Title: Protein abundance in Rhodobacter capsulatus SB1003 grown semi-aerobically in copper-sufficient minimal medium [1-200 of 2003]

Rhodobacter capsulatus is a purple non-sulfur bacterium that builds its photosynthetic apparatus when oxygen is limited. Cells of strain SB1003 were grown semi-aerobically and heterotrophically in minimal medium with about 0.3 µM copper, a level optimal for growth. Unfractionated cell lysates were digested and analysed by label-free mass spectrometry.

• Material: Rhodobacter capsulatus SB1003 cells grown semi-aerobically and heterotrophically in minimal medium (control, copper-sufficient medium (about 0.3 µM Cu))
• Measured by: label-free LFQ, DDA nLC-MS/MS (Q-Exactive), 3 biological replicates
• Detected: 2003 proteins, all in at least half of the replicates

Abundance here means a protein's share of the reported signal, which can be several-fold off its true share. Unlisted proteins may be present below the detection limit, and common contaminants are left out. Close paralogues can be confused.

1. tuf1 D5AL56_RHOCB Translation elongation factor Tu-1	29000 ppm
2. groL D5AMD2_RHOCB 60 kDa chaperonin	18000 ppm
3. pucDE D5AMI7_RHOCB Light-harvesting protein B-800/850, gamma chain	17000 ppm
4. atpD D5APX9_RHOCB ATP synthase subunit beta	17000 ppm
5. atpA D5APY1_RHOCB ATP synthase subunit alpha	14000 ppm
6. gap3 D5AVA8_RHOCB Glyceraldehyde-3-phosphate dehydrogenase	11000 ppm
7. potD1 D5ASB0_RHOCB Polyamine ABC transporter, periplasmic polyamine-binding protein PotD-1	10000 ppm
8. rplL D5ALY5_RHOCB 50S ribosomal protein L7/L12	10000 ppm
9. pccA D5AQ89_RHOCB Propionyl-CoA carboxylase, alpha subunit	9400 ppm
10. puhA D5ANS0_RHOCB Photosynthetic reaction center, H subunit	9200 ppm
11. fusA1 D5ALZ1_RHOCB Elongation factor G	7800 ppm
12. oppA1 D5AP99_RHOCB Oligopeptide ABC transporter, periplasmic oligopeptide-binding protein OppA-1	7600 ppm
13. rpsA D5ARL2_RHOCB 30S ribosomal protein S1	7600 ppm
14. tig Trigger factor	7300 ppm
15. pccB D5AQ84_RHOCB Propionyl-CoA carboxylase, beta subunit	7200 ppm
16. RCAP_rcc01369 D5AT08_RHOCB ABC transporter, periplasmic substrate-binding protein	7000 ppm
17. pnp D5ALX9_RHOCB Polyribonucleotide nucleotidyltransferase	6700 ppm
18. dctP3 D5AQF9_RHOCB TRAP dicarboxylate transporter, DctP-3 subunit	6600 ppm
19. potD5 D5APW7_RHOCB Polyamine ABC transporter, periplasmic polyamine-binding protein-5	6500 ppm
20. icd D5AUJ3_RHOCB Isocitrate dehydrogenase	5800 ppm
21. mdh D5APB1_RHOCB Malate dehydrogenase	5800 ppm
22. rpoB D5ALY6_RHOCB DNA-directed RNA polymerase subunit beta	5600 ppm
23. rpoC D5ALY7_RHOCB DNA-directed RNA polymerase subunit beta	5300 ppm
24. glnA3 D5ATY0_RHOCB Glutamine synthetase	5200 ppm
25. RCAP_rcc00786 D5APH9_RHOCB Basic membrane lipoprotein family	5100 ppm
26. livK1 D5AUF8_RHOCB Branched-chain amino acid ABC transporter, periplasmic branched-chain amino acid-binding protein LivK-1	5100 ppm
27. rpsD D5APY7_RHOCB 30S ribosomal protein S4	5100 ppm
28. sucC D5APB3_RHOCB Succinyl-CoA ligase	4900 ppm
29. dnaK D5ALD3_RHOCB Chaperone protein DnaK	4800 ppm
30. sdhA D5APC6_RHOCB Succinate dehydrogenase, flavoprotein subunit	4800 ppm
31. dppA D5AQ24_RHOCB Dipeptide ABC transporter, periplasmic dipeptide-binding protein DppA	4800 ppm
32. rpsC D5AM00_RHOCB 30S ribosomal protein S3	4700 ppm
33. acnA D5AV98_RHOCB Aconitate hydratase	4600 ppm
34. metK D5ARK7_RHOCB S-adenosylmethionine synthase	4600 ppm
35. pucB D5AMI4_RHOCB Light-harvesting protein B-800/850, beta chain	4600 ppm
36. eno D5AU21_RHOCB Enolase	4600 ppm
37. dctP2 D5ALT6_RHOCB TRAP dicarboxylate transporter, DctP-2 subunit	4400 ppm
38. RCAP_rcc02657 D5AN97_RHOCB Monosacharide ABC transporter, periplasmic monosacharide-binding protein	4400 ppm
39. RCAP_rcc00118 D5AKP1_RHOCB Sigma 54 modulation protein/ribosomal protein S30EA	4400 ppm
40. cycA Cytochrome c2	4400 ppm
41. bchE Anaerobic magnesium-protoporphyrin IX monomethyl ester cyclase	4400 ppm
42. bhbA D5AQ90_RHOCB Methylmalonyl-CoA mutase	4400 ppm
43. prpE D5AMR8_RHOCB Propionate--CoA ligase	4300 ppm
44. RCAP_rcc02682 D5ANC2_RHOCB Cytochrome c	4200 ppm
45. metB D5AP11_RHOCB O-acetylhomoserine aminocarboxypropyltransferase/o-acetylserine sulfhydrylase	4200 ppm
46. acsA D5AN60_RHOCB Acetyl-coenzyme A synthetase	4100 ppm
47. fda D5AU13_RHOCB Fructose-bisphosphate aldolase	4100 ppm
48. tsf D5AUC8_RHOCB Elongation factor Ts	4100 ppm
49. serA D5AST0_RHOCB Phosphoglycerate dehydrogenase	4000 ppm
50. pckA D5AP61_RHOCB Phosphoenolpyruvate carboxykinase	3900 ppm
51. rplB D5ALZ7_RHOCB 50S ribosomal protein L2	3700 ppm
52. ilvC D5ARV0_RHOCB Ketol-acid reductoisomerase	3700 ppm
53. alaS D5AU58_RHOCB Alanine--tRNA ligase	3600 ppm
54. rplC D5ALZ4_RHOCB 50S ribosomal protein L3	3600 ppm
55. rplA D5ALY3_RHOCB 50S ribosomal protein L1	3600 ppm
56. groS D5AMD1_RHOCB 10 kDa chaperonin	3600 ppm
57. petC Cytochrome c1	3300 ppm
58. rpsG D5ALZ0_RHOCB 30S ribosomal protein S7	3300 ppm
59. rpsB D5AUC7_RHOCB 30S ribosomal protein S2	3300 ppm
60. bfr D5AQ91_RHOCB Bacterioferritin	3200 ppm
61. gltA D5ALN3_RHOCB Citrate synthase	3200 ppm
62. fumC D5AP50_RHOCB Fumarate hydratase class II	3200 ppm
63. bchP Geranylgeranyl diphosphate reductase	3000 ppm
64. crtI Phytoene desaturase (neurosporene-forming)	3000 ppm
65. pgk D5AU14_RHOCB Phosphoglycerate kinase	3000 ppm
66. argG D5ALB7_RHOCB Argininosuccinate synthase	3000 ppm
67. rpsE D5AM12_RHOCB 30S ribosomal protein S5	2900 ppm
68. fusA2 D5ATF1_RHOCB Translation elongation factor G-2	2900 ppm
69. rpsF Small ribosomal subunit protein bS6	2900 ppm
70. RCAP_rcc02490 D5AME4_RHOCB OmpA family protein	2900 ppm
71. RCAP_rcc03232 D5ARF1_RHOCB Basic membrane lipoprotein family	2800 ppm
72. ahcY Adenosylhomocysteinase	2800 ppm
73. xylF D5AKE1_RHOCB Xylose ABC transporter, xylose-binding protein XylF	2800 ppm
74. rplI Large ribosomal subunit protein bL9	2800 ppm
75. glyA D5AMR4_RHOCB Serine hydroxymethyltransferase	2800 ppm
76. atpG D5APY0_RHOCB ATP synthase gamma chain	2800 ppm
77. cysK1 D5AMJ1_RHOCB Cysteine synthase	2700 ppm
78. tktA Transketolase	2600 ppm
79. petA Ubiquinol-cytochrome c reductase iron-sulfur subunit	2600 ppm
80. RCAP_rcc00167 D5AL76_RHOCB Glycosyl transferase, family 2/group 1	2600 ppm
81. sat D5AP40_RHOCB Bifunctional sulfate adenylyltransferase/adenylyl-sulfate kinase	2600 ppm
82. yaeT D5ATT8_RHOCB Outer membrane protein assembly factor BamA	2600 ppm
83. pdhB D5AU10_RHOCB Pyruvate dehydrogenase complex, E1 component, pyruvate dehydrogenase (Acetyl-transferring), beta subunit	2500 ppm
84. rpsM D5AM19_RHOCB 30S ribosomal protein S13	2500 ppm
85. sodB D5AL51_RHOCB Superoxide dismutase	2500 ppm
86. hemN2 D5AME8_RHOCB Coproporphyrinogen-III oxidase	2500 ppm
87. rplY D5AQI5_RHOCB 50S ribosomal protein L25	2500 ppm
88. atpH D5APY2_RHOCB ATP synthase subunit delta	2500 ppm
89. gltB D5AL70_RHOCB Glutamate synthase (NADPH), alpha subunit	2500 ppm
90. hemA 5-aminolevulinate synthase	2400 ppm
91. cbbM Ribulose bisphosphate carboxylase	2400 ppm
92. rpoA D5AM21_RHOCB DNA-directed RNA polymerase subunit alpha	2400 ppm
93. atoB2 D5AR97_RHOCB Acetyl-CoA acetyltransferase-2	2400 ppm
94. rplM D5AQ41_RHOCB 50S ribosomal protein L13	2400 ppm
95. rplF D5AM10_RHOCB 50S ribosomal protein L6	2400 ppm
96. cycY Cytochrome c-type cyt cy	2300 ppm
97. rpsS D5ALZ8_RHOCB 30S ribosomal protein S19	2300 ppm
98. sucD D5APB4_RHOCB Succinyl-CoA ligase	2300 ppm
99. frr D5ATT2_RHOCB Ribosome-recycling factor	2300 ppm
100. RCAP_rcc01522 Uncharacterized protein	2300 ppm
101. infB D5ALC4_RHOCB Translation initiation factor IF-2	2200 ppm
102. aldB D5ATS6_RHOCB Aldehyde dehydrogenase (NADP(+))	2200 ppm
103. rplE D5AM07_RHOCB 50S ribosomal protein L5	2200 ppm
104. rplN D5AM05_RHOCB 50S ribosomal protein L14	2200 ppm
105. glpX D5AQJ7_RHOCB Fructose-1,6-bisphosphatase	2200 ppm
106. rplD D5ALZ5_RHOCB 50S ribosomal protein L4	2100 ppm
107. pdhA D5AU11_RHOCB Pyruvate dehydrogenase E1 component subunit alpha	2100 ppm
108. rpsL D5ALY9_RHOCB 30S ribosomal protein S12	2100 ppm
109. ccoP Cbb3-type cytochrome c oxidase subunit CcoP	2100 ppm
110. rplK D5ALY2_RHOCB 50S ribosomal protein L11	2000 ppm
111. atpF D5APD7_RHOCB ATP synthase subunit b	2000 ppm
112. rpsP D5AM62_RHOCB 30S ribosomal protein S16	2000 ppm
113. cobS D5AQ14_RHOCB Cobaltochelatase, CobS subunit	2000 ppm
114. proS D5AMB8_RHOCB Proline--tRNA ligase	1900 ppm
115. atpC D5APX8_RHOCB ATP synthase epsilon chain	1900 ppm
116. hemC D5ARR0_RHOCB Porphobilinogen deaminase	1900 ppm
117. hup1 D5ALF8_RHOCB DNA-binding protein HU-1	1900 ppm
118. rplU D5AL40_RHOCB 50S ribosomal protein L21	1900 ppm
119. RCAP_rcc02521 D5AMH5_RHOCB Pyrimidine ABC transporter, periplasmic pyrimidine-binding protein	1900 ppm
120. tyrB D5AS84_RHOCB Aromatic-amino-acid aminotransferase	1900 ppm
121. leuB D5AKK8_RHOCB 3-isopropylmalate dehydrogenase	1800 ppm
122. RCAP_rcc03013 D5AQF1_RHOCB Aldolase, DeoC/LacD family	1800 ppm
123. rpsK D5AM20_RHOCB 30S ribosomal protein S11	1800 ppm
124. rplV D5ALZ9_RHOCB 50S ribosomal protein L22	1800 ppm
125. sdhB D5APC9_RHOCB Succinate dehydrogenase iron-sulfur subunit	1800 ppm
126. purB D5AVA5_RHOCB Adenylosuccinate lyase	1800 ppm
127. ilvD D5AQD1_RHOCB Dihydroxy-acid dehydratase	1700 ppm
128. dnaN D5AUY8_RHOCB DNA polymerase III subunit beta	1700 ppm
129. RCAP_rcc01156 D5ARP3_RHOCB UspA domain protein	1700 ppm
130. etfB D5AL53_RHOCB Electron transfer flavoprotein, beta subunit	1700 ppm
131. talC D5ARC9_RHOCB Probable transaldolase	1700 ppm
132. regA1 D5AKG8_RHOCB Photosynthetic apparatus regulatory protein RegA-1	1700 ppm
133. proX1 D5AQ73_RHOCB Glycine betaine/L-proline ABC transporter, periplasmic glycine betaine/L-proline-binding protein ProX-1	1700 ppm
134. RCAP_rcc02598 D5AN38_RHOCB Beta-alanine--pyruvate transaminase	1700 ppm
135. pufA D5AP85_RHOCB Light-harvesting protein B-870, alpha subunit	1700 ppm
136. pntA D5APA8_RHOCB NAD(P) transhydrogenase subunit alpha	1700 ppm
137. bchX Chlorophyllide reductase 35.5 kDa chain	1700 ppm
138. secA D5ALC9_RHOCB Protein translocase subunit SecA	1700 ppm
139. hemE D5ARQ9_RHOCB Uroporphyrinogen decarboxylase	1600 ppm
140. aspS D5AN08_RHOCB Aspartate--tRNA(Asp/Asn) ligase	1600 ppm
141. pheT D5AR70_RHOCB Phenylalanine--tRNA ligase beta subunit	1600 ppm
142. RCAP_rcp00062 D5AVI3_RHOCB TRAP transporter solute receptor, TAXI family	1600 ppm
143. thrS D5AMB5_RHOCB Threonine--tRNA ligase	1600 ppm
144. rpsH D5AM09_RHOCB 30S ribosomal protein S8	1600 ppm
145. clpX D5AN48_RHOCB ATP-dependent Clp protease ATP-binding subunit ClpX	1600 ppm
146. atpX D5APD6_RHOCB ATP synthase subunit b	1600 ppm
147. nosZ D5AVJ6_RHOCB Nitrous-oxide reductase	1500 ppm
148. purH D5ALI0_RHOCB Bifunctional purine biosynthesis protein PurH	1500 ppm
149. rne D5AVB3_RHOCB Ribonuclease E	1500 ppm
150. rpsJ D5ALZ3_RHOCB 30S ribosomal protein S10	1500 ppm
151. nuoE D5ATH7_RHOCB NADH-quinone oxidoreductase, E subunit	1500 ppm
152. clpP D5AN49_RHOCB ATP-dependent Clp protease proteolytic subunit	1500 ppm
153. asd D5ANF1_RHOCB Aspartate-semialdehyde dehydrogenase	1500 ppm
154. rplW D5ALZ6_RHOCB 50S ribosomal protein L23	1500 ppm
155. rpmD D5AM13_RHOCB 50S ribosomal protein L30	1500 ppm
156. ndk D5AU26_RHOCB Nucleoside diphosphate kinase	1500 ppm
157. fabB D5ANA8_RHOCB 3-oxoacyl-[acyl-carrier-protein] synthase I	1500 ppm
158. pufM D5AP87_RHOCB Photosynthetic reaction center, M subunit	1500 ppm
159. RCAP_rcc03511 D5ASZ4_RHOCB HemY domain protein	1500 ppm
160. sucA D5APB7_RHOCB Oxoglutarate dehydrogenase (Succinyl-transferring), E1 component	1500 ppm
161. carB D5AN07_RHOCB Carbamoyl-phosphate synthase (glutamine-hydrolyzing)	1500 ppm
162. ilvI D5ATJ9_RHOCB Acetolactate synthase, large subunit	1400 ppm
163. leuS D5ALG6_RHOCB Leucine--tRNA ligase	1400 ppm
164. sseA D5AS83_RHOCB Sulfurtransferase	1400 ppm
165. RCAP_rcc03451 D5AST4_RHOCB Alpha-2-macroglobulin domain protein	1400 ppm
166. ppiA D5AU15_RHOCB Peptidyl-prolyl cis-trans isomerase	1400 ppm
167. RCAP_rcc00499 Flp pilus assembly protein, pilin Flp	1400 ppm
168. RCAP_rcc02171 DUF1476 domain-containing protein	1400 ppm
169. rpmE D5AM56_RHOCB 50S ribosomal protein L31	1400 ppm
170. cspA2 D5AMB4_RHOCB Cold shock protein CspA-2	1400 ppm
171. RCAP_rcc03510 Mitochondrial inner membrane protein	1400 ppm
172. mdoG1 D5AM70_RHOCB Glucans biosynthesis protein G-1	1400 ppm
173. lysC D5AMP7_RHOCB Aspartokinase	1400 ppm
174. pta D5AQ10_RHOCB Phosphate acetyltransferase	1300 ppm
175. ftsH D5ARB1_RHOCB ATP-dependent zinc metalloprotease FtsH	1300 ppm
176. guaB D5AUM1_RHOCB Inosine-5-monophosphate dehydrogenase	1300 ppm
177. ppaC D5AMD0_RHOCB Inorganic pyrophosphatase	1300 ppm
178. nuoG D5ATI3_RHOCB NADH-quinone oxidoreductase, G subunit	1300 ppm
179. ribAB D5AQL0_RHOCB 3,4-dihydroxy-2-butanone 4-phosphate synthase/GTP cyclohydrolase II	1300 ppm
180. RCAP_rcc02793 D5AP17_RHOCB Helicase domain protein	1300 ppm
181. rpmB D5AR48_RHOCB 50S ribosomal protein L28	1300 ppm
182. purL D5ANG0_RHOCB Phosphoribosylformylglycinamidine synthase subunit PurL	1300 ppm
183. hflK D5ALR8_RHOCB HflK protein	1300 ppm
184. argJ D5ALC7_RHOCB Arginine biosynthesis bifunctional protein ArgJ	1300 ppm
185. ileS D5ARC3_RHOCB Isoleucine--tRNA ligase	1300 ppm
186. purA D5APE5_RHOCB Adenylosuccinate synthetase	1300 ppm
187. pdhC D5AU09_RHOCB Pyruvate dehydrogenase complex, E2 component, dihydrolipoyllysine-residue acetyltransferase	1300 ppm
188. rpmC D5AM03_RHOCB 50S ribosomal protein L29	1300 ppm
189. RCAP_rcc01368 D5AT07_RHOCB Antibiotic biosynthesis monooxygenase	1300 ppm
190. RCAP_rcc01378 D5AT17_RHOCB Aldehyde dehydrogenase family protein	1300 ppm
191. bchB Light-independent protochlorophyllide reductase subunit B	1300 ppm
192. RCAP_rcc02373 D5ALP2_RHOCB Monosacharide ABC transporter, periplasmic monosacharide-binding protein	1300 ppm
193. RCAP_rcc00165 D5AL74_RHOCB NAD-dependent epimerase/dehydratase family protein	1200 ppm
194. RCAP_rcc01355 D5ASL0_RHOCB Methyl-accepting chemotaxis sensory transducer	1200 ppm
195. gatB D5AQ19_RHOCB Aspartyl/glutamyl-tRNA(Asn/Gln) amidotransferase subunit B	1200 ppm
196. dctP1 D5AT15_RHOCB TRAP dicarboxylate transporter, DctP-1 subunit	1200 ppm
197. ccpA D5AU29_RHOCB Cytochrome-c peroxidase	1200 ppm
198. ilvE1 D5ANY9_RHOCB Branched-chain-amino-acid transaminase-1	1200 ppm
199. rplS D5AM57_RHOCB 50S ribosomal protein L19	1200 ppm
200. degP D5ALS1_RHOCB Protease Do	1200 ppm

Translation elongation factors, the GroEL chaperonin and ATP synthase subunits lead the list, as expected for a growing bacterium. Light-harvesting B800/850 proteins and the reaction-centre H subunit rank high, showing that the photosynthetic apparatus is made under semi-aerobic growth. Many of the abundant proteins are periplasmic substrate-binding components of ABC and TRAP transporters, typical of cells taking up nutrients from a minimal medium.